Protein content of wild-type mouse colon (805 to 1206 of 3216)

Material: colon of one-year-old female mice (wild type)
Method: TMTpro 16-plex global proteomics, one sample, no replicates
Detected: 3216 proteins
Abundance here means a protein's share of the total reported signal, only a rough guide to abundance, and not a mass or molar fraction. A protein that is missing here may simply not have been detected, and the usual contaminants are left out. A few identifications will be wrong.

805. Vapa, Vesicle-associated membrane protein-associated protein A [0.015%]
806. Nipsnap3b, Protein NipSnap homolog 3B [0.015%]
807. Gng12, Guanine nucleotide-binding protein G(I)/G(S)/G(O) subunit gamma-12 [0.015%]
808. Palld, Palladin [0.015%]
809. Pi4ka, Phosphatidylinositol 4-kinase alpha [0.015%]
810. Col14a1, Collagen alpha-1(XIV) chain [0.015%]
811. Rpl23, Large ribosomal subunit protein uL14 [0.015%]
812. Sorbs3, Vinexin [0.015%]
813. Gbp2, Guanylate-binding protein 2 [0.015%]
814. Ank3, Ankyrin-3 [0.015%]
815. Add3, Gamma-adducin [0.015%]
816. Eif3f, Eukaryotic translation initiation factor 3 subunit F [0.015%]
817. Lrba, Lipopolysaccharide-responsive and beige-like anchor protein [0.015%]
818. Sgcd, Delta-sarcoglycan [0.015%]
819. Ap1g1, AP-1 complex subunit gamma-1 [0.015%]
820. Snx1, Sorting nexin-1 [0.014%]
821. Psmb6, Proteasome subunit beta type-6 [0.014%]
822. Api5, Apoptosis inhibitor 5 [0.014%]
823. Os9, Protein OS-9 [0.014%]
824. Spcs3, Signal peptidase complex subunit 3 [0.014%]
825. Ddx6, Probable ATP-dependent RNA helicase DDX6 [0.014%]
826. Adsl, Adenylosuccinate lyase [0.014%]
827. Arfgap2, ADP-ribosylation factor GTPase-activating protein 2 [0.014%]
828. Stat3, Signal transducer and activator of transcription 3 [0.014%]
829. H2az2, Histone H2A.V [0.014%]
830. Rcn2, Reticulocalbin-2 [0.014%]
831. Acin1, Apoptotic chromatin condensation inducer in the nucleus [0.014%]
832. Dglucy, D-glutamate cyclase, mitochondrial [0.014%]
833. Tecr, Very-long-chain enoyl-CoA reductase [0.014%]
834. Spcs2, Signal peptidase complex subunit 2 [0.014%]
835. Eif3e, Eukaryotic translation initiation factor 3 subunit E [0.014%]
836. Nt5c, 5'(3')-deoxyribonucleotidase, cytosolic type [0.014%]
837. Grhpr, Glyoxylate reductase/hydroxypyruvate reductase [0.014%]
838. Hdgfl2, Hepatoma-derived growth factor-related protein 2 [0.014%]
839. Eif3b, Eukaryotic translation initiation factor 3 subunit B [0.014%]
840. Sult1a1, Sulfotransferase 1A1 [0.014%]
841. Cul3, Cullin-3 [0.014%]
842. Impa1, Inositol monophosphatase 1 [0.014%]
843. Slirp, SRA stem-loop-interacting RNA-binding protein, mitochondrial [0.014%]
844. Ktn1, Kinectin [0.014%]
845. Hnrnph2, Heterogeneous nuclear ribonucleoprotein H2 [0.014%]
846. Oplah, 5-oxoprolinase [0.014%]
847. Nccrp1, F-box only protein 50 [0.014%]
848. Slc16a1, Monocarboxylate transporter 1 [0.014%]
849. Rps24, Small ribosomal subunit protein eS24 [0.014%]
850. Picalm, Phosphatidylinositol-binding clathrin assembly protein [0.014%]
851. Psmd4, 26S proteasome non-ATPase regulatory subunit 4 [0.014%]
852. Mtpn, Myotrophin [0.014%]
853. Capg, Macrophage-capping protein [0.014%]
854. Psmb4, Proteasome subunit beta type-4 [0.014%]
855. Sdf2l1, Stromal cell-derived factor 2-like protein 1 [0.014%]
856. Rps15a, Small ribosomal subunit protein uS8 [0.014%]
857. Rpl18, Large ribosomal subunit protein eL18 [0.014%]
858. Ube2m, NEDD8-conjugating enzyme Ubc12 [0.014%]
859. Rbbp9, Serine hydrolase RBBP9 [0.014%]
860. Pmpca, Mitochondrial-processing peptidase subunit alpha [0.014%]
861. Rad23a, UV excision repair protein RAD23 homolog A [0.014%]
862. Snx5, Sorting nexin-5 [0.014%]
863. Casp3, Caspase-3 [0.014%]
864. Mdp1, Magnesium-dependent phosphatase 1 [0.014%]
865. Uba3, NEDD8-activating enzyme E1 catalytic subunit [0.014%]
866. Hspa2, Heat shock-related 70 kDa protein 2 [0.014%]
867. M6pr, Cation-dependent mannose-6-phosphate receptor [0.013%]
868. Hm13, Signal peptide peptidase [0.013%]
869. Ostf1, Osteoclast-stimulating factor 1 [0.013%]
870. Rap2b, Ras-related protein Rap-2b [0.013%]
871. Ybx3, Y-box-binding protein 3 [0.013%]
872. Cul1, Cullin-1 [0.013%]
873. Tns3, Tensin-3 [0.013%]
874. Washc2, WASH complex subunit 2 [0.013%]
875. Diaph1, Protein diaphanous homolog 1 [0.013%]
876. Naga, Alpha-N-acetylgalactosaminidase [0.013%]
877. Ppp6r3, Serine/threonine-protein phosphatase 6 regulatory subunit 3 [0.013%]
878. Sec22b, Vesicle-trafficking protein SEC22b [0.013%]
879. Dync1li2, Cytoplasmic dynein 1 light intermediate chain 2 [0.013%]
880. Ide, Insulin-degrading enzyme [0.013%]
881. Zmpste24, CAAX prenyl protease 1 homolog [0.013%]
882. Stxbp3, Syntaxin-binding protein 3 [0.013%]
883. Defa20, Alpha-defensin 20 [0.013%]
884. Ppp2r2a, Serine/threonine-protein phosphatase 2A 55 kDa regulatory subunit B alpha isoform [0.013%]
885. Acadsb, Short/branched chain specific acyl-CoA dehydrogenase, mitochondrial [0.013%]
886. Eif4g2, Eukaryotic translation initiation factor 4 gamma 2 [0.013%]
887. Eif4a2, Eukaryotic initiation factor 4A-II [0.013%]
888. Cela2a, Chymotrypsin-like elastase family member 2A [0.013%]
889. Cops2, COP9 signalosome complex subunit 2 [0.013%]
890. Hmgn2, Non-histone chromosomal protein HMG-17 [0.013%]
891. Vps13c, Intermembrane lipid transfer protein VPS13C [0.013%]
892. Cyfip1, Cytoplasmic FMR1-interacting protein 1 [0.013%]
893. Gfm1, Elongation factor G, mitochondrial [0.013%]
894. Pdcd5, Programmed cell death protein 5 [0.013%]
895. Iars1, Isoleucine--tRNA ligase, cytoplasmic [0.013%]
896. Ceacam1, Cell adhesion molecule CEACAM1 [0.013%]
897. Fkbp2, Peptidyl-prolyl cis-trans isomerase FKBP2 [0.013%]
898. Nfs1, Cysteine desulfurase [0.013%]
899. Gcat, 2-amino-3-ketobutyrate coenzyme A ligase, mitochondrial [0.013%]
900. Lsm12, Protein LSM12 [0.013%]
901. Map7, Ensconsin [0.013%]
902. Mecr, Enoyl-[acyl-carrier-protein] reductase, mitochondrial [0.013%]
903. Aimp1, Aminoacyl tRNA synthase complex-interacting multifunctional protein 1 [0.013%]
904. Tgfb1i1, Transforming growth factor beta-1-induced transcript 1 protein [0.013%]
905. Srsf7, Serine/arginine-rich splicing factor 7 [0.013%]
906. Vwf, von Willebrand factor [0.013%]
907. Rps11, Small ribosomal subunit protein uS17 [0.013%]
908. Arf4, ADP-ribosylation factor 4 [0.013%]
909. Atox1, Copper transport protein ATOX1 [0.012%]
910. Puf60, Poly(U)-binding-splicing factor PUF60 [0.012%]
911. Itpa, Inosine triphosphate pyrophosphatase [0.012%]
912. Mat2b, Methionine adenosyltransferase 2 subunit beta [0.012%]
913. Usp7, Ubiquitin carboxyl-terminal hydrolase 7 [0.012%]
914. Lims1, LIM and senescent cell antigen-like-containing domain protein 1 [0.012%]
915. Rpl28, Large ribosomal subunit protein eL28 [0.012%]
916. Jchain, Immunoglobulin J chain [0.012%]
917. Rtcb, RNA-splicing ligase RtcB homolog [0.012%]
918. Sgta, Small glutamine-rich tetratricopeptide repeat-containing protein alpha [0.012%]
919. Chga, Chromogranin-A [0.012%]
920. Mbnl1, Muscleblind-like protein 1 [0.012%]
921. Rmdn1, Regulator of microtubule dynamics protein 1 [0.012%]
922. Rab18, Ras-related protein Rab-18 [0.012%]
923. Rpl27, Large ribosomal subunit protein eL27 [0.012%]
924. Aacs, Acetoacetyl-CoA synthetase [0.012%]
925. Mesd, LRP chaperone MESD [0.012%]
926. Pepd, Xaa-Pro dipeptidase [0.012%]
927. Sh3glb1, Endophilin-B1 [0.012%]
928. Dnajb4, DnaJ homolog subfamily B member 4 [0.012%]
929. Txnl1, Thioredoxin-like protein 1 [0.012%]
930. Fech, Ferrochelatase, mitochondrial [0.012%]
931. Rab5c, Ras-related protein Rab-5C [0.012%]
932. Hsd17b12, Very-long-chain 3-oxoacyl-CoA reductase [0.012%]
933. Ptpn11, Tyrosine-protein phosphatase non-receptor type 11 [0.012%]
934. Rpl34, Large ribosomal subunit protein eL34 [0.012%]
935. Pacsin2, Protein kinase C and casein kinase substrate in neurons protein 2 [0.012%]
936. H1-5, Histone H1.5 [0.012%]
937. Dnaja3, DnaJ homolog subfamily A member 3, mitochondrial [0.012%]
938. Mapre1, Microtubule-associated protein RP/EB family member 1 [0.012%]
939. Rpl35a, Large ribosomal subunit protein eL33 [0.012%]
940. H1-1, Histone H1.1 [0.012%]
941. Vps4a, Vacuolar protein sorting-associated protein 4A [0.012%]
942. Dpp4, Dipeptidyl peptidase 4 [0.012%]
943. Uap1l1, UDP-N-acetylhexosamine pyrophosphorylase-like protein 1 [0.012%]
944. Hnrnpul1, Heterogeneous nuclear ribonucleoprotein U-like protein 1 [0.012%]
945. Fbln5, Fibulin-5 [0.012%]
946. Zyx, Zyxin [0.012%]
947. Mars1, Methionine--tRNA ligase, cytoplasmic [0.012%]
948. Psmb3, Proteasome subunit beta type-3 [0.012%]
949. Col4a2, Collagen alpha-2(IV) chain [0.012%]
950. Abi1, Abl interactor 1 [0.012%]
951. Coro7, Coronin-7 [0.012%]
952. Pcnp, PEST proteolytic signal-containing nuclear protein [0.012%]
953. Eif4h, Eukaryotic translation initiation factor 4H [0.012%]
954. Abcb1a, ATP-dependent translocase ABCB1 [0.012%]
955. C4b, Complement C4-B [0.012%]
956. Eif3d, Eukaryotic translation initiation factor 3 subunit D [0.012%]
957. Mthfd1l, Monofunctional C1-tetrahydrofolate synthase, mitochondrial [0.012%]
958. Golga2, Golgin subfamily A member 2 [0.012%]
959. Slk, STE20-like serine/threonine-protein kinase [0.012%]
960. Prkag1, 5'-AMP-activated protein kinase subunit gamma-1 [0.012%]
961. Scpep1, Retinoid-inducible serine carboxypeptidase [0.011%]
962. Abracl, Costars family protein ABRACL [0.011%]
963. Nln, Neurolysin, mitochondrial [0.011%]
964. G3bp1, Ras GTPase-activating protein-binding protein 1 [0.011%]
965. Mcam, Cell surface glycoprotein MUC18 [0.011%]
966. Rpl17, Large ribosomal subunit protein uL22 [0.011%]
967. Mprip, Myosin phosphatase Rho-interacting protein [0.011%]
968. Chmp1b1, Charged multivesicular body protein 1B1 [0.011%]
969. Golm1, Golgi membrane protein 1 [0.011%]
970. Mia3, Transport and Golgi organization protein 1 homolog [0.011%]
971. Eif3j2, Eukaryotic translation initiation factor 3 subunit J-B [0.011%]
972. Grb2, Growth factor receptor-bound protein 2 [0.011%]
973. Echdc1, Ethylmalonyl-CoA decarboxylase [0.011%]
974. Ewsr1, RNA-binding protein EWS [0.011%]
975. Man2c1, Alpha-mannosidase 2C1 [0.011%]
976. Hmgn5, High mobility group nucleosome-binding domain-containing protein 5 [0.011%]
977. Tnks1bp1, 182 kDa tankyrase-1-binding protein [0.011%]
978. Mtdh, Protein LYRIC [0.011%]
979. Rps5, Small ribosomal subunit protein uS7 [0.011%]
980. Mettl26, Methyltransferase-like 26 [0.011%]
981. Rock1, Rho-associated protein kinase 1 [0.011%]
982. Aldh18a1, Delta-1-pyrroline-5-carboxylate synthase [0.011%]
983. Sugt1, Protein SGT1 homolog [0.011%]
984. Me2, NAD-dependent malic enzyme, mitochondrial [0.011%]
985. Stom, Stomatin [0.011%]
986. Dap3, Small ribosomal subunit protein mS29 [0.011%]
987. Plaa, Phospholipase A-2-activating protein [0.011%]
988. Unc45a, Protein unc-45 homolog A [0.011%]
989. Me3, NADP-dependent malic enzyme, mitochondrial [0.011%]
990. Myof, Myoferlin [0.011%]
991. Mri1, Methylthioribose-1-phosphate isomerase [0.011%]
992. Bckdha, 2-oxoisovalerate dehydrogenase subunit alpha, mitochondrial [0.011%]
993. Alcam, CD166 antigen [0.011%]
994. Clasp2, CLIP-associating protein 2 [0.011%]
995. Selenof, Selenoprotein F [0.011%]
996. Ahcyl2, Putative adenosylhomocysteinase 3 [0.011%]
997. Tm9sf3, Transmembrane 9 superfamily member 3 [0.011%]
998. Acp1, Low molecular weight phosphotyrosine protein phosphatase [0.011%]
999. Rpl7a, Large ribosomal subunit protein eL8 [0.011%]
1000. Slc12a7, Solute carrier family 12 member 7 [0.011%]
1001. Slc27a1, Long-chain fatty acid transport protein 1 [0.011%]
1002. Gps1, COP9 signalosome complex subunit 1 [0.011%]
1003. Esyt2, Extended synaptotagmin-2 [0.011%]
1004. Cdc42bpb, Serine/threonine-protein kinase MRCK beta [0.011%]
1005. Nadk2, NAD kinase 2, mitochondrial [0.011%]
1006. Sparcl1, SPARC-like protein 1 [0.011%]
1007. Galk1, Galactokinase [0.011%]
1008. Sarnp, SAP domain-containing ribonucleoprotein [0.011%]
1009. Inpp1, Inositol polyphosphate 1-phosphatase [0.011%]
1010. Rabggta, Geranylgeranyl transferase type-2 subunit alpha [0.011%]
1011. Gmpr2, GMP reductase 2 [0.011%]
1012. Glrx, Glutaredoxin-1 [0.011%]
1013. Ppp1ca, Serine/threonine-protein phosphatase PP1-alpha catalytic subunit [0.011%]
1014. Pcbd1, Pterin-4-alpha-carbinolamine dehydratase [0.011%]
1015. Pxn, Paxillin [0.011%]
1016. Itgav, Integrin alpha-V [0.011%]
1017. Ipo7, Importin-7 [0.011%]
1018. Jph2, Junctophilin-2 [0.011%]
1019. Chmp5, Charged multivesicular body protein 5 [0.011%]
1020. Gucy1b1, Guanylate cyclase soluble subunit beta-1 [0.011%]
1021. Supt5h, Transcription elongation factor SPT5 [0.011%]
1022. Thrap3, Thyroid hormone receptor-associated protein 3 [0.011%]
1023. Rpl35, Large ribosomal subunit protein uL29 [0.011%]
1024. Man2a1, Alpha-mannosidase 2 [0.011%]
1025. Stim1, Stromal interaction molecule 1 [0.011%]
1026. Mpst, 3-mercaptopyruvate sulfurtransferase [0.011%]
1027. Dst, Dystonin [0.011%]
1028. Ndufb7, NADH dehydrogenase [ubiquinone] 1 beta subcomplex subunit 7 [0.011%]
1029. Pitrm1, Presequence protease, mitochondrial [0.011%]
1030. Metap2, Methionine aminopeptidase 2 [0.011%]
1031. Spg7, Mitochondrial inner membrane m-AAA protease component paraplegin [0.011%]
1032. Isoc1, Isochorismatase domain-containing protein 1 [0.011%]
1033. Vps29, Vacuolar protein sorting-associated protein 29 [0.011%]
1034. Clic6, Chloride intracellular channel protein 6 [0.01%]
1035. Ap3b1, AP-3 complex subunit beta-1 [0.01%]
1036. Stoml2, Stomatin-like protein 2, mitochondrial [0.01%]
1037. Pdk2, [Pyruvate dehydrogenase (acetyl-transferring)] kinase isozyme 2, mitochondrial [0.01%]
1038. Ptgr2, Prostaglandin reductase 2 [0.01%]
1039. Ilf3, Interleukin enhancer-binding factor 3 [0.01%]
1040. Ddi2, Protein DDI1 homolog 2 [0.01%]
1041. Igbp1, Immunoglobulin-binding protein 1 [0.01%]
1042. Hagh, Hydroxyacylglutathione hydrolase, mitochondrial [0.01%]
1043. Adipoq, Adiponectin [0.01%]
1044. Uchl3, Ubiquitin carboxyl-terminal hydrolase isozyme L3 [0.01%]
1045. Fam114a2, Protein FAM114A2 [0.01%]
1046. Ppic, Peptidyl-prolyl cis-trans isomerase C [0.01%]
1047. Srp54, Signal recognition particle subunit SRP54 [0.01%]
1048. Eps8l2, Epidermal growth factor receptor kinase substrate 8-like protein 2 [0.01%]
1049. Sort1, Sortilin [0.01%]
1050. Prpf19, Pre-mRNA-processing factor 19 [0.01%]
1051. Eif4a3, Eukaryotic initiation factor 4A-III [0.01%]
1052. Rpl27a, Large ribosomal subunit protein uL15 [0.01%]
1053. Ablim1, Actin-binding LIM protein 1 [0.01%]
1054. Sae1, SUMO-activating enzyme subunit 1 [0.01%]
1055. Rps25, Small ribosomal subunit protein eS25 [0.01%]
1056. Usp15, Ubiquitin carboxyl-terminal hydrolase 15 [0.01%]
1057. Mogs, Mannosyl-oligosaccharide glucosidase [0.01%]
1058. Snrpc, U1 small nuclear ribonucleoprotein C [0.01%]
1059. Cope, Coatomer subunit epsilon [0.01%]
1060. Nrdc, Nardilysin [0.01%]
1061. Cops3, COP9 signalosome complex subunit 3 [0.01%]
1062. Hip1r, Huntingtin-interacting protein 1-related protein [0.01%]
1063. Srp68, Signal recognition particle subunit SRP68 [0.01%]
1064. Upf1, Regulator of nonsense transcripts 1 [0.01%]
1065. Spag9, C-Jun-amino-terminal kinase-interacting protein 4 [0.01%]
1066. Cmpk2, UMP-CMP kinase 2, mitochondrial [0.01%]
1067. Arfgef2, Brefeldin A-inhibited guanine nucleotide-exchange protein 2 [0.01%]
1068. Cnot1, CCR4-NOT transcription complex subunit 1 [0.01%]
1069. Psmd5, 26S proteasome non-ATPase regulatory subunit 5 [0.01%]
1070. U2surp, U2 snRNP-associated SURP motif-containing protein [0.01%]
1071. Psmb2, Proteasome subunit beta type-2 [0.01%]
1072. Sccpdh, Saccharopine dehydrogenase-like oxidoreductase [0.01%]
1073. Dnajc8, DnaJ homolog subfamily C member 8 [0.01%]
1074. Tmx1, Thioredoxin-related transmembrane protein 1 [0.01%]
1075. Rexo2, Oligoribonuclease, mitochondrial [0.01%]
1076. Dhrs11, Dehydrogenase/reductase SDR family member 11 [0.0099%]
1077. Arl1, ADP-ribosylation factor-like protein 1 [0.0099%]
1078. Hspb6, Heat shock protein beta-6 [0.0099%]
1079. Ndufb8, NADH dehydrogenase [ubiquinone] 1 beta subcomplex subunit 8, mitochondrial [0.0099%]
1080. Ndufb6, NADH dehydrogenase [ubiquinone] 1 beta subcomplex subunit 6 [0.0099%]
1081. Mtap, S-methyl-5'-thioadenosine phosphorylase [0.0099%]
1082. S100a4, Protein S100-A4 [0.0099%]
1083. Bcat2, Branched-chain-amino-acid aminotransferase, mitochondrial [0.0099%]
1084. C5, Complement C5 [0.0098%]
1085. Gna11, Guanine nucleotide-binding protein subunit alpha-11 [0.0098%]
1086. Wasf1, Actin-binding protein WASF1 [0.0098%]
1087. Clpp, ATP-dependent Clp protease proteolytic subunit, mitochondrial [0.0098%]
1088. Sumo2, Small ubiquitin-related modifier 2 [0.0098%]
1089. Syne2, Nesprin-2 [0.0097%]
1090. Psmb5, Proteasome subunit beta type-5 [0.0097%]
1091. Gspt1, Eukaryotic peptide chain release factor GTP-binding subunit ERF3A [0.0097%]
1092. Snx27, Sorting nexin-27 [0.0097%]
1093. Itga3, Integrin alpha-3 [0.0097%]
1094. Dnajb11, DnaJ homolog subfamily B member 11 [0.0097%]
1095. Srpra, Signal recognition particle receptor subunit alpha [0.0097%]
1096. Pfdn6, Prefoldin subunit 6 [0.0096%]
1097. Sec62, Translocation protein SEC62 [0.0096%]
1098. Cstb, Cystatin-B [0.0096%]
1099. Vwa1, von Willebrand factor A domain-containing protein 1 [0.0096%]
1100. Phpt1, 14 kDa phosphohistidine phosphatase [0.0096%]
1101. Lmcd1, LIM and cysteine-rich domains protein 1 [0.0096%]
1102. Lrrfip1, Leucine-rich repeat flightless-interacting protein 1 [0.0096%]
1103. Ppm1a, Protein phosphatase 1A [0.0096%]
1104. Ist1, IST1 homolog [0.0096%]
1105. L1cam, Neural cell adhesion molecule L1 [0.0096%]
1106. Rpl38, Large ribosomal subunit protein eL38 [0.0095%]
1107. Osbp, Oxysterol-binding protein 1 [0.0095%]
1108. Abcb8, Mitochondrial potassium channel ATP-binding subunit [0.0095%]
1109. Mtnd4, NADH-ubiquinone oxidoreductase chain 4 [0.0095%]
1110. Snu13, NHP2-like protein 1 [0.0095%]
1111. Tbcb, Tubulin-folding cofactor B [0.0095%]
1112. Copz1, Coatomer subunit zeta-1 [0.0094%]
1113. Czib, CXXC motif containing zinc binding protein [0.0094%]
1114. Lman2, Vesicular integral-membrane protein VIP36 [0.0094%]
1115. Snx9, Sorting nexin-9 [0.0094%]
1116. Mtor, Serine/threonine-protein kinase mTOR [0.0094%]
1117. Sbds, Ribosome maturation protein SBDS [0.0094%]
1118. Mrps27, Small ribosomal subunit protein mS27 [0.0094%]
1119. Rpl13a, Large ribosomal subunit protein uL13 [0.0093%]
1120. Stk4, Serine/threonine-protein kinase 4 [0.0093%]
1121. Hsd17b8, (3R)-3-hydroxyacyl-CoA dehydrogenase [0.0093%]
1122. Rheb, GTP-binding protein Rheb [0.0093%]
1123. Apmap, Adipocyte plasma membrane-associated protein [0.0093%]
1124. Fxr1, RNA-binding protein FXR1 [0.0093%]
1125. Cpne3, Copine-3 [0.0093%]
1126. Rpl15, Large ribosomal subunit protein eL15 [0.0093%]
1127. Snrpd3, Small nuclear ribonucleoprotein Sm D3 [0.0093%]
1128. Mlycd, Malonyl-CoA decarboxylase, mitochondrial [0.0092%]
1129. Arap1, Arf-GAP with Rho-GAP domain, ANK repeat and PH domain-containing protein 1 [0.0092%]
1130. Snrpd2, Small nuclear ribonucleoprotein Sm D2 [0.0092%]
1131. Nploc4, Nuclear protein localization protein 4 homolog [0.0092%]
1132. Erap1, Endoplasmic reticulum aminopeptidase 1 [0.0092%]
1133. Ttll12, Tubulin--tyrosine ligase-like protein 12 [0.0092%]
1134. Rps14, Small ribosomal subunit protein uS11 [0.0091%]
1135. Echdc3, Enoyl-CoA hydratase domain-containing protein 3, mitochondrial [0.0091%]
1136. Iah1, Isoamyl acetate-hydrolyzing esterase 1 homolog [0.0091%]
1137. Niban2, Protein Niban 2 [0.0091%]
1138. Dusp3, Dual specificity protein phosphatase 3 [0.0091%]
1139. Plvap, Plasmalemma vesicle-associated protein [0.0091%]
1140. Tsfm, Elongation factor Ts, mitochondrial [0.0091%]
1141. Coq9, Ubiquinone biosynthesis protein COQ9, mitochondrial [0.0091%]
1142. Abcb7, Iron-sulfur clusters transporter ABCB7, mitochondrial [0.0091%]
1143. Enpp3, Ectonucleotide pyrophosphatase/phosphodiesterase family member 3 [0.0091%]
1144. Plcd1, 1-phosphatidylinositol 4,5-bisphosphate phosphodiesterase delta-1 [0.009%]
1145. Map2k2, Dual specificity mitogen-activated protein kinase kinase 2 [0.009%]
1146. Rp2, Protein XRP2 [0.009%]
1147. Pdlim2, PDZ and LIM domain protein 2 [0.009%]
1148. Ankfy1, Rabankyrin-5 [0.009%]
1149. Oxsr1, Serine/threonine-protein kinase OSR1 [0.009%]
1150. Apex1, DNA repair nuclease/redox regulator APEX1 [0.009%]
1151. Slc6a6, Sodium- and chloride-dependent taurine transporter [0.009%]
1152. Lactb, Serine beta-lactamase-like protein LACTB, mitochondrial [0.009%]
1153. Arl3, ADP-ribosylation factor-like protein 3 [0.009%]
1154. Acsf3, Malonate--CoA ligase ACSF3, mitochondrial [0.009%]
1155. Dysf, Dysferlin [0.009%]
1156. Timm50, Mitochondrial import inner membrane translocase subunit TIM50 [0.0089%]
1157. Srprb, Signal recognition particle receptor subunit beta [0.0089%]
1158. Ptpn23, Tyrosine-protein phosphatase non-receptor type 23 [0.0089%]
1159. Golga4, Golgin subfamily A member 4 [0.0089%]
1160. Snrpa, U1 small nuclear ribonucleoprotein A [0.0089%]
1161. Fam162a, Protein FAM162A [0.0089%]
1162. Naprt, Nicotinate phosphoribosyltransferase [0.0089%]
1163. Nap1l1, Nucleosome assembly protein 1-like 1 [0.0089%]
1164. Cops6, COP9 signalosome complex subunit 6 [0.0089%]
1165. Flii, Protein flightless-1 homolog [0.0089%]
1166. Mta2, Metastasis-associated protein MTA2 [0.0089%]
1167. Farsa, Phenylalanine--tRNA ligase alpha subunit [0.0089%]
1168. Arfgap3, ADP-ribosylation factor GTPase-activating protein 3 [0.0088%]
1169. Sult1c2, Sulfotransferase 1C2 [0.0088%]
1170. Mob1b, MOB kinase activator 1B [0.0088%]
1171. Ddx19a, ATP-dependent RNA helicase DDX19A [0.0088%]
1172. Gns, N-acetylglucosamine-6-sulfatase [0.0088%]
1173. Usp47, Ubiquitin carboxyl-terminal hydrolase 47 [0.0088%]
1174. Fubp1, Far upstream element-binding protein 1 [0.0088%]
1175. Srrt, Serrate RNA effector molecule homolog [0.0088%]
1176. Plxnb2, Plexin-B2 [0.0088%]
1177. H6pd, GDH/6PGL endoplasmic bifunctional protein [0.0087%]
1178. Cul5, Cullin-5 [0.0087%]
1179. Sltm, SAFB-like transcription modulator [0.0087%]
1180. Cpa2, Carboxypeptidase A2 [0.0087%]
1181. Rps6ka1, Ribosomal protein S6 kinase alpha-1 [0.0087%]
1182. Snx12, Sorting nexin-12 [0.0087%]
1183. Atad1, Outer mitochondrial transmembrane helix translocase [0.0087%]
1184. Pfas, Phosphoribosylformylglycinamidine synthase [0.0087%]
1185. Dtx3l, E3 ubiquitin-protein ligase DTX3L [0.0087%]
1186. Mtx1, Metaxin-1 [0.0087%]
1187. Pde5a, cGMP-specific 3',5'-cyclic phosphodiesterase [0.0086%]
1188. Dcxr, L-xylulose reductase [0.0086%]
1189. Col4a1, Collagen alpha-1(IV) chain [0.0086%]
1190. Lbr, Delta(14)-sterol reductase LBR [0.0086%]
1191. Cygb, Cytoglobin [0.0086%]
1192. Cd9, CD9 antigen [0.0086%]
1193. Hsd17b11, Estradiol 17-beta-dehydrogenase 11 [0.0086%]
1194. Hnrnpdl, Heterogeneous nuclear ribonucleoprotein D-like [0.0086%]
1195. Scrib, Protein scribble homolog [0.0086%]
1196. Ptges2, Prostaglandin E synthase 2 [0.0086%]
1197. Man2b1, Lysosomal alpha-mannosidase [0.0086%]
1198. Eps15, Epidermal growth factor receptor substrate 15 [0.0086%]
1199. Pnn, Pinin [0.0085%]
1200. Nasp, Nuclear autoantigenic sperm protein [0.0085%]
1201. Psmb7, Proteasome subunit beta type-7 [0.0085%]
1202. Impdh2, Inosine-5'-monophosphate dehydrogenase 2 [0.0085%]
1203. Cpne1, Copine-1 [0.0085%]
1204. Sst, Somatostatin [0.0085%]
1205. Psme3, Proteasome activator complex subunit 3 [0.0085%]
1206. Bub3, Mitotic checkpoint protein BUB3 [0.0085%]